PFF0285c – Probable DNA repair protein RAD50 in Plasmodium falciparum

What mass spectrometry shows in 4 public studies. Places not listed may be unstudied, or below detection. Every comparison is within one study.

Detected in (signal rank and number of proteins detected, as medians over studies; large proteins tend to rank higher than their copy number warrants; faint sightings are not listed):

• gametocytes; #1700 of 4300 (1 study)
• asexual blood stage (Plasmodium falciparum with Homo sapiens); #2100 of 5900 (1 study)
• cultured cells; #2300 of 3800 (2 studies, 1700 to 2900)

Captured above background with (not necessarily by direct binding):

• PfSAMS-GFP-BirA pull-down vs wild-type NF54 control pull-down, in streptavidin pull-downs from schizont-stage Plasmodium falciparum NF54 parasites cultured in human erythrocytes: quantified only in PfSAMS BioID (n=3)